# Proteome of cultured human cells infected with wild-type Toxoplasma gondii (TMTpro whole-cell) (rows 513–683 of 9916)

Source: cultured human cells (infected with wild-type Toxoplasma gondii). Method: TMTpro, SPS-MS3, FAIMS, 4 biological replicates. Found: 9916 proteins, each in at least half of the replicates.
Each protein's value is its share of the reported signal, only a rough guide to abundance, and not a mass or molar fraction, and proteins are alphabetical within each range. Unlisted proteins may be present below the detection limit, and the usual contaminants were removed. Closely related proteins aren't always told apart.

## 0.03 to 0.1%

| Gene | Protein name | Organism |
| --- | --- | --- |
| ACO2 | Aconitate hydratase, mitochondrial | Homo sapiens |
| ALDH18A1 | Delta-1-pyrroline-5-carboxylate synthase | Homo sapiens |
| ALPL | Alkaline phosphatase, tissue-nonspecific isozyme | Homo sapiens |
| ANXA5 | Annexin A5 | Homo sapiens |
| BCLAF1 | Bcl-2-associated transcription factor 1 | Homo sapiens |
| CBX3 | Chromobox protein homolog 3 | Homo sapiens |
| CCT5 | T-complex protein 1 subunit epsilon | Homo sapiens |
| CCT7 | T-complex protein 1 subunit eta | Homo sapiens |
| CCT8 | T-complex protein 1 subunit theta | Homo sapiens |
| CDC5L | Cell division cycle 5-like protein | Homo sapiens |
| CLTC | Clathrin heavy chain 1 | Homo sapiens |
| CORO1C | Coronin-1C | Homo sapiens |
| CS | Citrate synthase, mitochondrial | Homo sapiens |
| DDX18 | ATP-dependent RNA helicase DDX18 | Homo sapiens |
| DDX27 | Probable ATP-dependent RNA helicase DDX27 | Homo sapiens |
| DDX39A | ATP-dependent RNA helicase DDX39A | Homo sapiens |
| DDX46 | Probable ATP-dependent RNA helicase DDX46 | Homo sapiens |
| DEK | Protein DEK | Homo sapiens |
| DHX15 | ATP-dependent RNA helicase DHX15 | Homo sapiens |
| DHX30 | ATP-dependent RNA helicase DHX30 | Homo sapiens |
| DLD | Dihydrolipoyl dehydrogenase, mitochondrial | Homo sapiens |
| DYNC1H1 | Cytoplasmic dynein 1 heavy chain 1 | Homo sapiens |
| EIF4A3 | Eukaryotic initiation factor 4A-III | Homo sapiens |
| EIF4G1 | Eukaryotic translation initiation factor 4 gamma 1 | Homo sapiens |
| ERP29 | Endoplasmic reticulum resident protein 29 | Homo sapiens |
| FTSJ3 | pre-rRNA 2'-O-ribose RNA methyltransferase FTSJ3 | Homo sapiens |
| FUBP1 | Far upstream element-binding protein 1 | Homo sapiens |
| GNL2 | Nucleolar GTP-binding protein 2 | Homo sapiens |
| GNL3 | Guanine nucleotide-binding protein-like 3 | Homo sapiens |
| GOLGB1 | Golgin subfamily B member 1 | Homo sapiens |
| GRPEL1 | GrpE protein homolog 1, mitochondrial | Homo sapiens |
| GRSF1 | G-rich sequence factor 1 | Homo sapiens |
| GTF2I | General transcription factor II-I | Homo sapiens |
| HADH | Hydroxyacyl-coenzyme A dehydrogenase, mitochondrial | Homo sapiens |
| HADHA | Trifunctional enzyme subunit alpha, mitochondrial | Homo sapiens |
| HK2 | Hexokinase-2 | Homo sapiens |
| HNRNPC | Heterogeneous nuclear ribonucleoprotein C | Homo sapiens |
| HNRNPF | Heterogeneous nuclear ribonucleoprotein F | Homo sapiens |
| HSD17B4 | Peroxisomal multifunctional enzyme type 2 | Homo sapiens |
| HSPB1 | Heat shock protein beta-1 | Homo sapiens |
| IDH2 | Isocitrate dehydrogenase [NADP], mitochondrial | Homo sapiens |
| IGF2R | Cation-independent mannose-6-phosphate receptor | Homo sapiens |
| IQGAP1 | Ras GTPase-activating-like protein IQGAP1 | Homo sapiens |
| KRT18 | Keratin, type I cytoskeletal 18 | Homo sapiens |
| MCM6 | DNA replication licensing factor MCM6 | Homo sapiens |
| MRPL11 | Large ribosomal subunit protein uL11m | Homo sapiens |
| MSN | Moesin | Homo sapiens |
| MYBBP1A | Myb-binding protein 1A | Homo sapiens |
| NAT10 | RNA cytidine acetyltransferase | Homo sapiens |
| NFS1 | Cysteine desulfurase | Homo sapiens |
| NOMO1/NOMO2/NOMO3 | BOS complex subunit NOMO1 | Homo sapiens |
| NUP153 | Nuclear pore complex protein Nup153 | Homo sapiens |
| PES1 | Pescadillo homolog | Homo sapiens |
| PFN1 | Profilin-1 | Homo sapiens |
| PGK1 | Phosphoglycerate kinase 1 | Homo sapiens |
| PMPCA | Mitochondrial-processing peptidase subunit alpha | Homo sapiens |
| PRDX4 | Peroxiredoxin-4 | Homo sapiens |
| PRDX5 | Peroxiredoxin-5, mitochondrial | Homo sapiens |
| PTBP1 | Polypyrimidine tract-binding protein 1 | Homo sapiens |
| RANGAP1 | Ran GTPase-activating protein 1 | Homo sapiens |
| RIF1 | Telomere-associated protein RIF1 | Homo sapiens |
| RPL27 | Large ribosomal subunit protein eL27 | Homo sapiens |
| RPL28 | Large ribosomal subunit protein eL28 | Homo sapiens |
| RPL32 | Large ribosomal subunit protein eL32 | Homo sapiens |
| RPN1 | Dolichyl-diphosphooligosaccharide--protein glycosyltransferase subunit 1 | Homo sapiens |
| RPS17 | Small ribosomal subunit protein eS17 | Homo sapiens |
| RPS8 | Small ribosomal subunit protein eS8 | Homo sapiens |
| RPS9 | Small ribosomal subunit protein uS4 | Homo sapiens |
| RSL1D1 | Ribosomal L1 domain-containing protein 1 | Homo sapiens |
| RTCB | RNA-splicing ligase RtcB homolog | Homo sapiens |
| RUVBL1 | RuvB-like 1 | Homo sapiens |
| SARNP | SAP domain-containing ribonucleoprotein | Homo sapiens |
| SCP2 | Sterol carrier protein 2 | Homo sapiens |
| SHMT2 | Serine hydroxymethyltransferase, mitochondrial | Homo sapiens |
| SLC1A5 | Neutral amino acid transporter B(0) | Homo sapiens |
| SLTM | SAFB-like transcription modulator | Homo sapiens |
| SNRPE | Small nuclear ribonucleoprotein E | Homo sapiens |
| SQSTM1 | Sequestosome-1 | Homo sapiens |
| TGGT1_202370 | T-complex protein 1 subunit epsilon | Toxoplasma gondii |
| TGGT1_202680 | Putative peptidase M16, alpha subunit | Toxoplasma gondii |
| TGGT1_203630 | Ribosomal protein RPL44 | Toxoplasma gondii |
| TGGT1_204160 | Eukaryotic translation initiation factor 2A | Toxoplasma gondii |
| TGGT1_204480 | Thioredoxin domain-containing protein | Toxoplasma gondii |
| TGGT1_208370 | Putative myosin heavy chain | Toxoplasma gondii |
| TGGT1_209420 | Uncharacterized protein | Toxoplasma gondii |
| TGGT1_210840 | arginine--tRNA ligase | Toxoplasma gondii |
| TGGT1_214930 | ATPTG10-like domain-containing protein | Toxoplasma gondii |
| TGGT1_214970 | DNA replication licensing factor MCM2 | Toxoplasma gondii |
| TGGT1_215460 | 40S ribosomal protein S24 | Toxoplasma gondii |
| TGGT1_216450 | Proteasome subunit alpha type | Toxoplasma gondii |
| TGGT1_216650 | S15 sporozoite-expressed protein | Toxoplasma gondii |
| TGGT1_217460 | glutamine--tRNA ligase | Toxoplasma gondii |
| TGGT1_217570 | Ribosomal protein RPS27 | Toxoplasma gondii |
| TGGT1_219700 | DNA helicase | Toxoplasma gondii |
| TGGT1_228210 | 26S proteasome regulatory subunit | Toxoplasma gondii |
| TGGT1_228490 | P21-carboxy-terminal region-binding protein | Toxoplasma gondii |
| TGGT1_229360 | transaldolase | Toxoplasma gondii |
| TGGT1_230210 | Alveolin domain containing intermediate filament IMC10 | Toxoplasma gondii |
| TGGT1_231480 | Putative GCN1 | Toxoplasma gondii |
| TGGT1_231630 | Alveolin domain containing intermediate filament IMC4 | Toxoplasma gondii |
| TGGT1_234420 | ATPase, AAA family protein | Toxoplasma gondii |
| TGGT1_234505 | phenylalanine--tRNA ligase | Toxoplasma gondii |
| TGGT1_238250 | 60S ribosomal protein L36 | Toxoplasma gondii |
| TGGT1_239740 | Dense granule protein GRA14 | Toxoplasma gondii |
| TGGT1_239752 | N-acetylgalactosaminide beta-1,3-galactosyltransferase | Toxoplasma gondii |
| TGGT1_240600 | Putative chaperonin cpn60 | Toxoplasma gondii |
| TGGT1_242070 | cAMP-dependent protein kinase regulatory subunit | Toxoplasma gondii |
| TGGT1_243960 | Nuclear transport factor 2 (Ntf2) domain-containing protein | Toxoplasma gondii |
| TGGT1_246130 | Serpin (Serine proteinase inhibitor) superfamily protein | Toxoplasma gondii |
| TGGT1_246560 | V-type proton ATPase subunit G | Toxoplasma gondii |
| TGGT1_248700 | Alveolin domain containing intermediate filament IMC12 | Toxoplasma gondii |
| TGGT1_249180 | Bifunctional dihydrofolate reductase-thymidylate synthase | Toxoplasma gondii |
| TGGT1_249270 | protein disulfide-isomerase | Toxoplasma gondii |
| TGGT1_249590 | Proteasome subunit alpha type | Toxoplasma gondii |
| TGGT1_250820 | Uncharacterized protein | Toxoplasma gondii |
| TGGT1_251680 | Putative histamine-releasing factor | Toxoplasma gondii |
| TGGT1_251880 | tyrosine--tRNA ligase | Toxoplasma gondii |
| TGGT1_254940 | MIF4G domain-containing protein | Toxoplasma gondii |
| TGGT1_257990 | Putative heat shock protein 101 | Toxoplasma gondii |
| TGGT1_258390 | Putative DnaJ protein | Toxoplasma gondii |
| TGGT1_258870A | Transmembrane protein | Toxoplasma gondii |
| TGGT1_259550 | Dihydropteroate synthase | Toxoplasma gondii |
| TGGT1_263530 | 20 kDa chaperonin, chloroplastic | Toxoplasma gondii |
| TGGT1_268890 | Citrate synthase | Toxoplasma gondii |
| TGGT1_272660 | Inhibitor of cysteine protease 2 | Toxoplasma gondii |
| TGGT1_273560 | Putative kinesin heavy chain | Toxoplasma gondii |
| TGGT1_273870 | SWI2/SNF2 ISWI-like (AT hook) | Toxoplasma gondii |
| TGGT1_275440 | Dense granule protein GRA6 | Toxoplasma gondii |
| TGGT1_275802 | Signal recognition particle subunit SRP72 | Toxoplasma gondii |
| TGGT1_275810 | Ribosomal protein RPS10 | Toxoplasma gondii |
| TGGT1_278830 | Glucose-6-phosphate 1-dehydrogenase | Toxoplasma gondii |
| TGGT1_279100 | Transmembrane protein | Toxoplasma gondii |
| TGGT1_285870 | SAG-related sequence SRS20A | Toxoplasma gondii |
| TGGT1_286580 | Serine aminopeptidase S33 domain-containing protein | Toxoplasma gondii |
| TGGT1_286630 | Redoxin domain-containing protein | Toxoplasma gondii |
| TGGT1_286720 | Heat shock protein HSP28 | Toxoplasma gondii |
| TGGT1_287210 | Proteasome subunit alpha type-2 | Toxoplasma gondii |
| TGGT1_289530 | Ribosomal protein RPL19 | Toxoplasma gondii |
| TGGT1_291680 | Protein transport protein SEC23 | Toxoplasma gondii |
| TGGT1_292220 | PCI domain-containing protein | Toxoplasma gondii |
| TGGT1_293870 | Thioredoxin | Toxoplasma gondii |
| TGGT1_294200 | Glucose-6-phosphate 1-dehydrogenase | Toxoplasma gondii |
| TGGT1_294670 | Eukaryotic translation initiation factor 3 subunit G | Toxoplasma gondii |
| TGGT1_299210 | CTP synthase | Toxoplasma gondii |
| TGGT1_299810 | cysteine--tRNA ligase | Toxoplasma gondii |
| TGGT1_300000 | Ribosomal protein RPL18 | Toxoplasma gondii |
| TGGT1_305340 | Corepressor complex CRC230 | Toxoplasma gondii |
| TGGT1_306930 | proteasome endopeptidase complex | Toxoplasma gondii |
| TGGT1_306960 | phenylalanine--tRNA ligase | Toxoplasma gondii |
| TGGT1_309730 | Thioredoxin reductase | Toxoplasma gondii |
| TGGT1_309752 | Succinate--CoA ligase [ADP-forming] subunit beta, mitochondrial | Toxoplasma gondii |
| TGGT1_310080 | AMP-binding enzyme domain-containing protein | Toxoplasma gondii |
| TGGT1_310440 | Membrane occupation and recognition nexus protein MORN1 | Toxoplasma gondii |
| TGGT1_310640 | Phosphorylase family protein | Toxoplasma gondii |
| TGGT1_310670 | Alpha-1,4 glucan phosphorylase | Toxoplasma gondii |
| TGGT1_311230 | Transmembrane protein | Toxoplasma gondii |
| TGGT1_312090 | Ribosomal protein RPL23 | Toxoplasma gondii |
| TGGT1_312110 | Apicoplast-associated thioredoxin family protein Atrx1 | Toxoplasma gondii |
| TGGT1_312530 | Splicing factor, CC1 family protein | Toxoplasma gondii |
| TGGT1_314810 | Ribosomal protein RPL7 | Toxoplasma gondii |
| TGGT1_318430 | L-lactate dehydrogenase | Toxoplasma gondii |
| TGGT1_318440 | Helicase associated domain (Ha2) protein | Toxoplasma gondii |
| TGGT1_320570 | Putative elongation factor Tu | Toxoplasma gondii |
| TGGT1_321640 | Cell division protein CDC48AP | Toxoplasma gondii |
| TPI1 | Triosephosphate isomerase | Homo sapiens |
| TPM3 | Tropomyosin 3 | Homo sapiens |
| TUBB | Tubulin beta chain | Homo sapiens |
| U2AF1 | Splicing factor U2AF 35 kDa subunit | Homo sapiens |
| UTP14A | U3 small nucleolar RNA-associated protein 14 homolog A | Homo sapiens |
| VDAC3 | Non-selective voltage-gated ion channel VDAC3 | Homo sapiens |
| YLPM1 | YLP motif-containing protein 1 | Homo sapiens |